Acyl-CoA thioesterase 7 (ACOT7) in Macaca fascicularis [A0A2K5WX82]

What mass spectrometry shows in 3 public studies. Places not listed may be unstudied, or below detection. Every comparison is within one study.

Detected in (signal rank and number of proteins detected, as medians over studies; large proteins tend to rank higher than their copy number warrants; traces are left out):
• spinal cord  #180 of 5200 (1 study)
• cerebral cortex  #340 of 5300 (1 study)
• sperm  #200 of 1500 (1 study)

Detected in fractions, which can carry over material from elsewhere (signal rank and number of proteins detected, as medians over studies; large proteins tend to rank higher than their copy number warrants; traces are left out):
• cerebral cortex, synaptosomes  #220 of 7900 (1 study)